Cysteine-S-sulfate

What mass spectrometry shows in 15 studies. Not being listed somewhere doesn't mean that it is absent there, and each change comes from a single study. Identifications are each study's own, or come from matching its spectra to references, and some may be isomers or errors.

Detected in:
blood serum (Homo sapiens); 2 studies
blood serum (Mus musculus); 2 studies
143B cells (Homo sapiens); 1 study
143B cells (Homo sapiens with Saccharomyces cerevisiae); 1 study
ileal contents (Mus musculus); 1 study
small intestinal content (Mus musculus); 1 study
kidney cortex (Mus musculus); 1 study
blood plasma (Mus musculus); 1 study
extensor digitorum longus muscle (Mus musculus); 1 study
soleus muscle (Mus musculus); 1 study
CD8+ T cells (Mus musculus); 1 study
blood plasma (Rattus norvegicus); 1 study
liver (Rattus norvegicus); 1 study
feces (microbial community); 1 study
feces (microbial community with Mus musculus); 1 study

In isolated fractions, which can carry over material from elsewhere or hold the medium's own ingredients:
cultured cells, culture medium (Eggerthella lenta); 1 study
culture medium (microbial community with Mus musculus); 1 study

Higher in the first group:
plasma of adult male Sprague-Dawley rats | albiflorin vs saline, in chronically stressed rats | 2.9-fold (n=8)